Cupin family protein (At2g28680) in Arabidopsis thaliana [AT2G28680]

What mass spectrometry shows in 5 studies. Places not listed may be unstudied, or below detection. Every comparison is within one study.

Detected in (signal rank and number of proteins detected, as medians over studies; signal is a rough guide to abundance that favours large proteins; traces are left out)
mature pollen: #3 of 3700 (1 study)
embryo: #900 of 1900 (1 study)
seed: #4100 of 7800 (1 study)

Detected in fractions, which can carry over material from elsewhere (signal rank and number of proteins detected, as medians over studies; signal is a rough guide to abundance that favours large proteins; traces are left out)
inflorescence, nuclei-enriched extract: #550 of 3200 (1 study)

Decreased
whole seedlings of Arabidopsis thaliana Col-0 grown 3 days in the dark; 96 h white light vs 0 h (etiolated): 2-fold (n=3)